# Sus scrofa GIT2 – Uncharacterized protein [ENSSSCP00000010591]

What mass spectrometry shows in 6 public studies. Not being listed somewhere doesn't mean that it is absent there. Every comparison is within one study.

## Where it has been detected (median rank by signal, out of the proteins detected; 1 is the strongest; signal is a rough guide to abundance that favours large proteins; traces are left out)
  peripheral blood mononuclear cells: no. 1100 of 2800 (1 study)
  right atrium: no. 2500 of 5200 (1 study)
  left ventricle: no. 2500 of 5000 (1 study)
  left atrium: no. 2600 of 5200 (1 study)
  lung lower lobe: no. 2100 of 3200 (1 study)
  lung: no. 2500 of 4600 (1 study)
  right ventricle: no. 2700 of 5000 (1 study)
  lung: no. 3100 of 6100 (1 study)
  pancreatic ductal organoids: no. 5200 of 8300 (1 study)